# Faecalibacterium prausnitzii A2-165 proteome on inulin versus glucose as sole carbon source [1-164 of 328]

Inulin is a plant fructan, a chain of fructose units usually capped by a glucose, that humans cannot digest. It is a prebiotic known to raise the numbers of Faecalibacterium prausnitzii, a butyrate-producing gut commensal; strain A2-165 is now classified as Faecalibacterium duncaniae. Cells were grown anaerobically to mid-log phase in modified YCFA medium with either inulin or glucose as the only added carbon source, and whole-cell proteomes were compared by label-free LC-MS/MS.

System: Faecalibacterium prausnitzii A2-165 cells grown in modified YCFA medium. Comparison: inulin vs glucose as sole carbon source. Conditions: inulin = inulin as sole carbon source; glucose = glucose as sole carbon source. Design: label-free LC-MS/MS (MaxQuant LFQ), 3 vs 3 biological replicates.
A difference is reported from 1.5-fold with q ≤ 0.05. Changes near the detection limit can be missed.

Of 928 proteins compared, 178 were higher and 150 lower in “inulin” than in “glucose”.

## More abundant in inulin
- FAEPRAA2165_02761, Glycosyl hydrolase family 32 — 270-fold, 3/3 agree, q=2e-07
- FAEPRAA2165_02769, Alpha amylase, catalytic domain protein — 250-fold, 3/3 agree, q=1e-06
- FAEPRAA2165_02764, ABC transporter, permease protein — 66-fold, 3/3 agree, q=2e-06
- FAEPRAA2165_00736, Phosphoenolpyruvate-dependent sugar phosphotransferase system, EIIA 2 — 39-fold, 3/3 agree, q=2e-06
- pfkB, Tagatose-6-phosphate kinase — 26-fold, 3/3 agree, q=0.0008
- FAEPRAA2165_00662, Bacterial transferase hexapeptide repeat protein — 25-fold, 3/3 agree, q=0.0001
- rpmC, 50S ribosomal protein L29 — 22-fold, 3/3 agree, q=2e-05
- FAEPRAA2165_02630, DEAD/DEAH box helicase — 21-fold, 3/3 agree, q=3e-05
- FAEPRAA2165_02762, Tat pathway signal sequence domain protein — 18-fold, 3/3 agree, q=1e-06
- FAEPRAA2165_02511, Uncharacterized protein — 17-fold, 3/3 agree, q=0.002
- FAEPRAA2165_02768, Kinase, PfkB family — 16-fold, 3/3 agree, q=1e-06
- FAEPRAA2165_01728, Carboxynorspermidine/carboxyspermidine decarboxylase — 16-fold, 3/3 agree, q=0.02
- rpmF, 50S ribosomal protein L32 — 12-fold, 3/3 agree, q=0.003
- FAEPRAA2165_02559, Hydrolase, alpha/beta domain protein — 11-fold, 3/3 agree, q=0.005
- argJ, Arginine biosynthesis bifunctional protein ArgJ — 9-fold, 3/3 agree, q=0.002
- rplS, 50S ribosomal protein L19 — 8.8-fold, 3/3 agree, q=0.0003
- FAEPRAA2165_03033, NLPA lipoprotein — 8.7-fold, 3/3 agree, q=0.01
- cobK, Precorrin-6A reductase — 8.7-fold, 3/3 agree, q=0.005
- FAEPRAA2165_00417, ABC transporter, ATP-binding protein — 6.9-fold, 3/3 agree, q=0.01
- FAEPRAA2165_03019, Uncharacterized protein — 6.7-fold, 3/3 agree, q=0.002
- rpsU, 30S ribosomal protein S21 — 6.7-fold, 3/3 agree, q=0.0009
- FAEPRAA2165_01452, GroES-like protein — 6.4-fold, 3/3 agree, q=0.004
- rpsL, 30S ribosomal protein S12 — 6.2-fold, 3/3 agree, q=0.001
- FAEPRAA2165_02765, Transcriptional regulator, LacI family — 6-fold, 3/3 agree, q=0.02
- FAEPRAA2165_00992, Exopolysaccharide biosynthesis polyprenyl glycosylphosphotransferase — 5.8-fold, 3/3 agree, q=0.02
- trmFO, Methylenetetrahydrofolate--tRNA-(uracil-5-)-methyltransferase TrmFO — 5.3-fold, 3/3 agree, q=0.003
- obg — 5.2-fold, 3/3 agree, q=0.003
- hemZ, Coproporphyrinogen dehydrogenase HemZ — 5.1-fold, 3/3 agree, q=0.03
- FAEPRAA2165_00497, Uncharacterized protein — 5.1-fold, 3/3 agree, q=0.002
- cysS, Cysteine--tRNA ligase — 5.1-fold, 3/3 agree, q=0.001
- groS, 10 kDa chaperonin — 5-fold, 3/3 agree, q=0.005
- nrdG, Anaerobic ribonucleoside-triphosphate reductase-activating protein — 4.8-fold, 3/3 agree, q=0.005
- FAEPRAA2165_00094, Acetyltransferase, GNAT family — 4.7-fold, 3/3 agree, q=0.002
- FAEPRAA2165_01810, 4Fe-4S binding domain protein — 4.4-fold, 3/3 agree, q=0.02
- speE, Polyamine aminopropyltransferase — 4.4-fold, 3/3 agree, q=0.04
- FAEPRAA2165_00262, Membrane protein insertase, YidC/Oxa1 family — 4.2-fold, 3/3 agree, q=0.002
- FAEPRAA2165_01941, Histidine triad domain protein — 4.2-fold, 3/3 agree, q=0.005
- FAEPRAA2165_01573, Radical SAM domain protein — 4.2-fold, 3/3 agree, q=0.0009
- FAEPRAA2165_00029, FAD dependent oxidoreductase — 4.1-fold, 3/3 agree, q=0.008
- FAEPRAA2165_02331, PhoH family protein — 4-fold, 3/3 agree, q=0.008
- rpsQ, 30S ribosomal protein S17 — 3.8-fold, 3/3 agree, q=0.001
- groL, 60 kDa chaperonin — 3.7-fold, 3/3 agree, q=0.0005
- FAEPRAA2165_02595, Nitroreductase family protein — 3.7-fold, 3/3 agree, q=0.02
- infA, Translation initiation factor IF-1 — 3.7-fold, 3/3 agree, q=0.001
- FAEPRAA2165_03096, ABC transporter, ATP-binding protein — 3.7-fold, 3/3 agree, q=0.0003
- atpD, ATP synthase subunit beta — 3.7-fold, 3/3 agree, q=0.0005
- FAEPRAA2165_00080, HTH_16 domain-containing protein — 3.6-fold, 3/3 agree, q=0.002
- metG, Methionine--tRNA ligase — 3.6-fold, 3/3 agree, q=0.001
- clpB, Chaperone protein ClpB — 3.6-fold, 3/3 agree, q=0.0006
- FAEPRAA2165_01378, ABC transporter, permease protein — 3.5-fold, 3/3 agree, q=0.002
- rny, Ribonuclease Y — 3.5-fold, 3/3 agree, q=0.002
- rpe, Ribulose-phosphate 3-epimerase — 3.5-fold, 3/3 agree, q=0.006
- folD, Bifunctional protein FolD — 3.4-fold, 3/3 agree, q=0.01
- rplO, 50S ribosomal protein L15 — 3.3-fold, 3/3 agree, q=0.0006

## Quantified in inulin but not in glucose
- FAEPRAA2165_02763, ABC transporter, permease protein — 3/3 replicates
- FAEPRAA2165_01399, ABC transporter, ATP-binding protein — 3/3 replicates
- FAEPRAA2165_02767, Uncharacterized protein — 3/3 replicates
- hrcA, Heat-inducible transcription repressor HrcA — 3/3 replicates
- nrdR, Transcriptional repressor NrdR — 3/3 replicates
- FAEPRAA2165_01317, ABC transporter, ATP-binding protein — 3/3 replicates
- FAEPRAA2165_01398, Transcriptional regulator, GntR family — 3/3 replicates
- FAEPRAA2165_02213, Hsp20/alpha crystallin family protein — 3/3 replicates
- FAEPRAA2165_00725, ABC transporter, ATP-binding protein — 3/3 replicates
- FAEPRAA2165_00004, Oxidoreductase, aldo/keto reductase family protein — 3/3 replicates
- FAEPRAA2165_00734, Transcriptional regulator, DeoR family — 3/3 replicates
- FAEPRAA2165_03009, ABC transporter, ATP-binding protein — 3/3 replicates
- FAEPRAA2165_00659, Dipeptidase — 3/3 replicates
- tdk, Thymidine kinase — 3/3 replicates
- FAEPRAA2165_01252, SCP-like protein — 3/3 replicates
- FAEPRAA2165_00909, ABC transporter, ATP-binding protein — 3/3 replicates
- FAEPRAA2165_01266, Molybdopterin molybdenumtransferase — 3/3 replicates
- FAEPRAA2165_03155, RNA methyltransferase, TrmH family — 3/3 replicates
- FAEPRAA2165_02653, Oxidoreductase, short chain dehydrogenase/reductase family protein — 3/3 replicates
- FAEPRAA2165_02648, Uncharacterized protein — 3/3 replicates
- FAEPRAA2165_02481, Uncharacterized protein — 3/3 replicates
- FAEPRAA2165_00931, RmuC domain protein — 3/3 replicates
- FAEPRAA2165_01515, 4Fe-4S binding domain protein — 3/3 replicates
- FAEPRAA2165_02035, ABC transporter, ATP-binding protein — 3/3 replicates
- FAEPRAA2165_03079, Uncharacterized protein — 3/3 replicates
- cysE, Serine acetyltransferase — 3/3 replicates
- FAEPRAA2165_01248, DHH family protein — 3/3 replicates
- FAEPRAA2165_02814, Histidine kinase — 3/3 replicates
- FAEPRAA2165_01739, TIM-barrel protein, nifR3 family — 3/3 replicates
- FAEPRAA2165_01106, Putative TIGR00659 family protein — 3/3 replicates
- FAEPRAA2165_01716, Putative FeS-containing Cyanobacterial-specific oxidoreductase — 3/3 replicates
- FAEPRAA2165_03181, AAA_23 domain-containing protein — 3/3 replicates
- FAEPRAA2165_02269, Stage 0 sporulation protein A homolog — 3/3 replicates
- uvrC, UvrABC system protein C — 3/3 replicates

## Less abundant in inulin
- feoB, Ferrous iron transport protein B — 70-fold, 2/2 agree, q=0.01
- FAEPRAA2165_02471, Metallo-beta-lactamase domain protein — 41-fold, 3/3 agree, q=6e-05
- FAEPRAA2165_03283, FtsK/SpoIIIE family protein — 23-fold, 2/2 agree, q=0.001
- FAEPRAA2165_00129, Putative phage tail component domain protein — 21-fold, 3/3 agree, q=0.0001
- FAEPRAA2165_00747, DUF5046 domain-containing protein — 19-fold, 2/2 agree, q=9e-05
- FAEPRAA2165_03271, DNA helicase — 17-fold, 3/3 agree, q=0.0004
- FAEPRAA2165_01957, Uncharacterized protein — 11-fold, 3/3 agree, q=0.001
- FAEPRAA2165_00158, Uncharacterized protein — 9.8-fold, 3/3 agree, q=0.002
- FAEPRAA2165_03122, DUF4428 domain-containing protein — 8.9-fold, 2/2 agree, q=0.01
- FAEPRAA2165_03130, Ser/Thr phosphatase family protein — 8.8-fold, 3/3 agree, q=0.001
- FAEPRAA2165_01101, Mannitol dehydrogenase domain protein — 8.3-fold, 3/3 agree, q=0.0003
- FAEPRAA2165_02954, Bro-N domain-containing protein — 7.2-fold, 3/3 agree, q=0.004
- FAEPRAA2165_03127, DUF6935 domain-containing protein — 7.2-fold, 2/2 agree, q=0.002
- FAEPRAA2165_03124, Uncharacterized protein — 5.9-fold, 2/2 agree, q=0.005
- FAEPRAA2165_03114, Tat pathway signal sequence domain protein — 5.3-fold, 3/3 agree, q=0.001
- rsmA, Ribosomal RNA small subunit methyltransferase A — 5-fold, 3/3 agree, q=0.001
- FAEPRAA2165_00804, Beta-galactosidase — 4.9-fold, 2/2 agree, q=0.01
- FAEPRAA2165_01723, Carbohydrate ABC transporter, carbohydrate-binding protein — 4.9-fold, 2/2 agree, q=0.007
- FAEPRAA2165_00363, Putative translation elongation factor G — 4.6-fold, 3/3 agree, q=0.0001
- FAEPRAA2165_01652, Acetyltransferase, GNAT family — 4.5-fold, 2/2 agree, q=0.01
- FAEPRAA2165_00516, Peptidase, M23 family — 4.2-fold, 2/2 agree, q=0.008
- FAEPRAA2165_00748, PBP_domain domain-containing protein — 4-fold, 3/3 agree, q=0.0004
- FAEPRAA2165_01139, Tat pathway signal sequence domain protein — 3.8-fold, 3/3 agree, q=9e-05
- galT, Galactose-1-phosphate uridylyltransferase — 3.8-fold, 2/2 agree, q=0.01
- FAEPRAA2165_03533, Uncharacterized protein — 3.7-fold, 2/2 agree, q=0.01
- carA, Carbamoyl-phosphate synthase small chain — 3.7-fold, 3/3 agree, q=0.006
- FAEPRAA2165_01865, Uncharacterized protein — 3.7-fold, 3/3 agree, q=0.03
- FAEPRAA2165_02436, Tat pathway signal sequence domain protein — 3.5-fold, 3/3 agree, q=0.001
- FAEPRAA2165_00766, Uncharacterized protein — 3.5-fold, 3/3 agree, q=0.005
- FAEPRAA2165_00297, Uncharacterized protein — 3.5-fold, 3/3 agree, q=0.002
- FAEPRAA2165_02215, Pyruvate kinase — 3.5-fold, 2/2 agree, q=0.02
- FAEPRAA2165_01436, Resolvase, N-terminal domain protein — 3.5-fold, 2/2 agree, q=0.04
- FAEPRAA2165_01204, Uncharacterized protein — 3.4-fold, 3/3 agree, q=0.0009
- FAEPRAA2165_01514, Glycosyl hydrolase family 3 N-terminal domain protein — 3.3-fold, 3/3 agree, q=0.007
- uxaC, Uronate isomerase — 3.3-fold, 3/3 agree, q=0.0006
- dapF, Diaminopimelate epimerase — 3.1-fold, 3/3 agree, q=0.03
- FAEPRAA2165_01099, Aldose 1-epimerase — 3.1-fold, 3/3 agree, q=0.02
- FAEPRAA2165_01135, AP endonuclease, family 2 — 3-fold, 3/3 agree, q=0.04
- FAEPRAA2165_00160, Glycosyl hydrolase family 3 N-terminal domain protein — 3-fold, 3/3 agree, q=0.01
- FAEPRAA2165_02440, N-acetylneuraminate lyase — 3-fold, 3/3 agree, q=0.02
- FAEPRAA2165_01342, Microbial anti-inflammatory molecule — 3-fold, 3/3 agree, q=0.02
- FAEPRAA2165_00397, Uncharacterized protein — 3-fold, 2/2 agree, q=0.007
- FAEPRAA2165_00515, Uncharacterized protein — 2.9-fold, 3/3 agree, q=0.01
- FAEPRAA2165_03123, Tat pathway signal sequence domain protein — 2.9-fold, 3/3 agree, q=0.003
- pncB, Nicotinate phosphoribosyltransferase — 2.9-fold, 3/3 agree, q=0.001
- FAEPRAA2165_01255, Flavodoxin family protein — 2.8-fold, 3/3 agree, q=0.03
- atpF, ATP synthase subunit b — 2.8-fold, 3/3 agree, q=0.003
- FAEPRAA2165_00494, Uncharacterized protein — 2.7-fold, 3/3 agree, q=0.004
- FAEPRAA2165_00387, Addiction module antitoxin, RelB/DinJ family — 2.7-fold, 3/3 agree, q=0.005
- FAEPRAA2165_03001, EDD domain protein, DegV family — 2.6-fold, 3/3 agree, q=0.01
- FAEPRAA2165_03020, Rubrerythrin — 2.6-fold, 3/3 agree, q=0.03
- FAEPRAA2165_01991, Addiction module toxin, RelE/StbE family — 2.6-fold, 3/3 agree, q=0.02
- FAEPRAA2165_01371, Peptidase, M23 family — 2.6-fold, 3/3 agree, q=0.02
- FAEPRAA2165_03069, Oxidoreductase, 2-nitropropane dioxygenase family protein — 2.6-fold, 3/3 agree, q=0.004

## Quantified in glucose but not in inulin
- FAEPRAA2165_02750, Transporter, major facilitator family protein — 3/3 replicates
- FAEPRAA2165_03169, Uncharacterized protein — 3/3 replicates
- FAEPRAA2165_02329, AP endonuclease, family 2 — 3/3 replicates
- FAEPRAA2165_01643, Flavodoxin — 3/3 replicates
- atpB, ATP synthase subunit a — 3/3 replicates
- FAEPRAA2165_01600, Uncharacterized protein — 3/3 replicates
- FAEPRAA2165_00231, Bacterial transferase hexapeptide repeat protein — 3/3 replicates
- FAEPRAA2165_00385, Resolvase, N-terminal domain protein — 3/3 replicates
- FAEPRAA2165_01100, SAF domain protein — 3/3 replicates
- FAEPRAA2165_00220, PD-(D/E)XK nuclease family transposase — 3/3 replicates
- FAEPRAA2165_01446, von Willebrand factor type A domain protein — 3/3 replicates
- FAEPRAA2165_02600, Ricin-type beta-trefoil lectin domain protein — 3/3 replicates
- FAEPRAA2165_01984, Uncharacterized protein — 3/3 replicates
- FAEPRAA2165_02451, Glycosyl hydrolase, family 31 — 3/3 replicates
- FAEPRAA2165_03092, Tat pathway signal sequence domain protein — 3/3 replicates
- rsgA, Small ribosomal subunit biogenesis GTPase RsgA — 3/3 replicates
- FAEPRAA2165_01230, Ketopantoate reductase PanE/ApbA — 3/3 replicates
- FAEPRAA2165_01667, Methyltransferase domain protein — 3/3 replicates
- FAEPRAA2165_02232, Class I SAM-dependent methyltransferase — 3/3 replicates
- FAEPRAA2165_01258, ABC transporter, ATP-binding protein — 3/3 replicates
- FAEPRAA2165_03517, Uncharacterized protein — 3/3 replicates
- FAEPRAA2165_02576, SGL domain-containing protein — 3/3 replicates

The most strongly induced proteins on inulin come from one gene cluster that handles fructan uptake and breakdown. It encodes a family 32 glycosyl hydrolase (a β-fructosidase), an amylosucrase annotated as an alpha-amylase domain protein, ABC transporter permeases, a fructokinase and a LacI-family regulator. A fructose phosphotransferase-system transporter and a DeoR-family regulator are also up, and many ribosomal proteins rise modestly, so part of the difference may reflect growth rate as well as the sugar supplied.